# Alg11 GDP-Man:Man(3)GlcNAc(2)-PP-Dol alpha-1,2-mannosyltransferase in Mus musculus

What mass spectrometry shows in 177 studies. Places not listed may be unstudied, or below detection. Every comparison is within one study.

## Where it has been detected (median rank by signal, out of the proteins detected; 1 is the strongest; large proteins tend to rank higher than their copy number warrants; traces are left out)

Hepa 1-6 cells: no. 980 of 7800 (1 study)
Paneth cells (Mus musculus with Salmonella enterica): no. 1400 of 4600 (1 study)
Paneth cells: no. 1400 of 4600 (1 study)
pancreas: no. 1800 of 7000 (3 studies, 1800 to 2000)
thoracic aorta: no. 2200 of 7900 (1 study)
quadriceps muscle: no. 1600 of 4000 (1 study)
retina: no. 2400 of 7300 (3 studies, 2100 to 4500)
sperm: no. 2100 of 4700 (2 studies, 2000 to 2100)
liver-recruited macrophages: no. 2000 of 4600 (1 study)
intestinal epithelial cells: no. 2600 of 7300 (1 study)
gastric epithelial cells: no. 2200 of 4400 (1 study)
cortex: no. 2800 of 6700 (1 study)
hippocampal neurons: no. 3200 of 8000 (1 study)
spinal cord neural stem cells: no. 2700 of 5400 (1 study)
submandibular gland: no. 2300 of 3900 (1 study)
colon epithelium (Mus musculus with Citrobacter rodentium): no. 3000 of 6300 (1 study)
hepatoma cells: no. 3500 of 8600 (1 study)
splenic red pulp macrophages: no. 3000 of 6400 (1 study)
sublingual gland: no. 2300 of 3900 (1 study)
hepatocytes: no. 3100 of 6600 (3 studies, 1300 to 3800)
stomach: no. 3400 of 8000 (2 studies, 3300 to 3500)
pancreatic islets: no. 3200 of 7200 (4 studies, 2800 to 5900)
MH22a cells: no. 3100 of 6300 (1 study)
cultured microglia: no. 3300 of 7000 (1 study)
activated CD4+ T cells: no. 2800 of 4600 (2 studies, 2600 to 3000)
embryo head: no. 3600 of 7400 (1 study)
cancer-associated fibroblasts: no. 3100 of 5500 (1 study)
embryonic fibroblasts: no. 3400 of 6800 (10 studies, middle half 2900 to 4000)
small intestine epithelium: no. 2900 of 4900 (1 study)
NSC-34 cells: no. 3300 of 6300 (1 study)
cardiac outflow tract: no. 3400 of 6200 (1 study)
B16-F10 cells: no. 3700 of 7400 (1 study)
Neuro-2a cells: no. 3700 of 7200 (2 studies, 3300 to 4000)
hippocampus: no. 3600 of 6700 (4 studies, 3100 to 4600)
pericytes: no. 3100 of 5000 (1 study)
BV-2 cells: no. 4000 of 8100 (1 study)
pancreatic epithelial cells: no. 3300 of 5400 (1 study)
microglia: no. 3800 of 7000 (5 studies, 3300 to 5200)
jejunum: no. 4000 of 7600 (2 studies, 3600 to 4300)
epididymal white adipose tissue: no. 3500 of 5900 (2 studies, 2500 to 4500)
cerebellum: no. 3700 of 6500 (2 studies, 3600 to 3800)
N9 microglia: no. 3700 of 6300 (1 study)
brain endothelial cells: no. 3500 of 5800 (2 studies, 2300 to 4700)
thalamus: no. 4300 of 8800 (1 study)
hypothalamus: no. 3800 of 6700 (4 studies, 2800 to 4800)
testis: no. 4100 of 7800 (4 studies, 3800 to 5800)
cortical astrocytes: no. 3800 of 6500 (1 study)
colon: no. 4400 of 8800 (3 studies, 1600 to 5200)
MEF cells: no. 3400 of 5100 (1 study)
hematopoietic progenitor cells: no. 3800 of 6600 (1 study)
brain: no. 3900 of 6900 (13 studies, middle half 3700 to 4200)
somites: no. 4100 of 7500 (1 study)
kidney: no. 3900 of 6800 (7 studies, 3400 to 4200)
anterior presomitic mesoderm: no. 4200 of 7500 (1 study)
neural retina: no. 3800 of 6200 (2 studies, 3600 to 4000)
intestine: no. 4400 of 8000 (1 study)
CD4+ T cells: no. 4100 of 7100 (1 study)
nucleus accumbens: no. 3600 of 5400 (1 study)
colon epithelial cells: no. 3800 of 5800 (2 studies, 3200 to 4300)
bone marrow-derived macrophages: no. 4400 of 7800 (3 studies, 3300 to 5200)
lung fibroblasts: no. 4200 of 7100 (1 study)
liver: no. 4100 of 6500 (27 studies, middle half 3200 to 4400)
gonadal white adipocytes: no. 4400 of 7600 (1 study)
ML-1 cells: no. 4300 of 7100 (1 study)
prefrontal cortex: no. 4100 of 6200 (1 study)
kidney glomerulus: no. 4800 of 8800 (1 study)
T cells: no. 4500 of 7400 (1 study)
ileum: no. 4100 of 6100 (1 study)
CD8+ T cells: no. 4300 of 6800 (1 study)
LM3 cells: no. 4000 of 5800 (1 study)
round spermatids: no. 4400 of 7000 (1 study)
skeletal muscle: no. 4300 of 6600 (2 studies, 2900 to 5700)
spinal cord macrophages: no. 4800 of 8400 (1 study)
IMG microglial cells: no. 4700 of 7700 (2 studies, 4000 to 5300)
blood myeloid cells: no. 4100 of 6000 (1 study)
proximal colon: no. 4100 of 5900 (1 study)
cerebral cortex: no. 4500 of 7000 (3 studies, 4400 to 5300)
small intestine: no. 4500 of 6900 (1 study)
B cells: no. 4200 of 6000 (1 study)
liver sinusoidal endothelial cells: no. 4400 of 6500 (1 study)
pancreatic cancer cells: no. 4600 of 7100 (1 study)
NIH-3T3 cells: no. 4500 of 6800 (1 study)
striatum: no. 5000 of 8300 (2 studies, 4600 to 5400)
spleen: no. 5100 of 8300 (3 studies, 4900 to 5800)
peritoneal macrophages: no. 4600 of 6800 (1 study)
embryonic stem cells: no. 4700 of 7200 (5 studies, 2900 to 4900)
kidney tubules: no. 4500 of 6600 (1 study)
fibroblasts: no. 5000 of 7900 (1 study)
posterior presomitic mesoderm: no. 4900 of 7400 (1 study)
visceral adipose tissue: no. 5300 of 8700 (1 study)
lung: no. 5400 of 8800 (4 studies, 4700 to 6200)
Th2 cells: no. 4900 of 7200 (1 study)
MIN6 cells: no. 5300 of 8300 (1 study)
subcutaneous adipose tissue: no. 5400 of 8700 (1 study)
ovary: no. 5100 of 7900 (1 study)
lymph node T cells: no. 4800 of 7000 (1 study)
primary neurons: no. 5600 of 9200 (1 study)
spinal cord stem cell cultures: no. 5200 of 7700 (1 study)
cortical neurons: no. 5300 of 7700 (2 studies, 4600 to 5900)
dorsal root ganglion: no. 5600 of 8800 (2 studies, 4900 to 6300)
blood progenitor cells: no. 5500 of 8300 (1 study)
glomeruli: no. 6600 of 9700 (1 study)

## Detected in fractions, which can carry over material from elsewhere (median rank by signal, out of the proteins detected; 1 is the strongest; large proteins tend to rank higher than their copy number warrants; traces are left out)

lung, extracellular vesicles: no. 660 of 3600 (1 study)
bone marrow, membranes: no. 2600 of 8900 (1 study)

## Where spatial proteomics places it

endoplasmic reticulum: kidney, liver
endoplasmic reticulum and golgi apparatus: E14TG2a cells

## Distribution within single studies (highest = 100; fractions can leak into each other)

fractions of 4T1 cells: blebbisomes 100, 2800 g pellet 80, large extracellular vesicles 43, motile vesicles 37, down to small extracellular vesicles 7

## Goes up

CD3/CD28 activation for 24 h vs non-stimulated, empty vector — primary CD4+ T cells from mice transduced with an empty vector — 2× (n=4)
CD3/CD28 activation for 48 h vs non-stimulated, empty vector — primary CD4+ T cells from mice transduced with an empty vector — 2.7× (n=4)
Elp3 knockout vs control, both with 50 nM rapamycin — mouse EPP2 pancreatic cancer cells with doxycycline-induced Cas9 — 1.6× (n=5)
48 h vs 0 h — mouse embryonic stem cell-derived gastruloids — 1.5× (n=3)
72 h vs 0 h — mouse embryonic stem cell-derived gastruloids — 1.8× (n=3)
96 h vs 0 h — mouse embryonic stem cell-derived gastruloids — 2× (n=3)
120 h vs 0 h — mouse embryonic stem cell-derived gastruloids — 1.6× (n=3)
hepatocyte-specific Atg7 knockout vs control — cytoplasmic fraction of livers from 3-month-old C57BL/6 mice — 2.8×
hepatocyte Atg7 knockout with p62 S351A vs control — cytoplasmic fraction of livers from 3-month-old C57BL/6 mice — 1.7×
hepatocyte Atg7 knockout with p62 T352A vs control — cytoplasmic fraction of livers from 3-month-old C57BL/6 mice — 2.8×
early pachytene vs zygotene spermatocytes — sorted male germ cells from mouse testis — 2.2× (n=3)
hypoxia vs normoxia, wild type — murine T cells — 1.7× (n=4)

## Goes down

activated vs naive — primary B cells from mouse lymph nodes — 1.8× (n=3)
anti-CD40 + IL-4 (40 h) vs naive — B cells purified from lymph nodes of adult C57BL/6 mice — 1.7× (n=3)
anti-IgM + IL-4 (40 h) vs naive — B cells purified from lymph nodes of adult C57BL/6 mice — 1.9× (n=3)
day 3 vs day 0 of reprogramming, CYLD-deficient — mouse embryonic fibroblasts and early iPSC colonies during reprogramming with Yamanaka factors — 1.6× (n=3)
Lonp1 siRNA knockdown (48 h) vs non-targeting siRNA — immortalized mouse embryonic fibroblasts — quantified only in control (n=3)
Clpp knockout plus Lonp1 knockdown vs control — immortalized mouse embryonic fibroblasts — quantified only in control (n=3)
4F mini-oocytes (day 21) vs in vivo fully grown oocytes — oocyte-like cells (mini-oocytes) induced in culture from mouse embryonic stem cells vs fully grown oocytes collected from ovaries of mice — 1.8× (n=3)
LPS vs untreated, in ROSA control knockout cells — RAW264.7-Dox-Cas9 mouse macrophage cells with Cas9 induced by doxycycline — 1.6× (n=3)

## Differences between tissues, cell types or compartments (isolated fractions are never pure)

kidney vs liver, ZT7 — Mus musculus nuclear extract — 3× lower (n=3)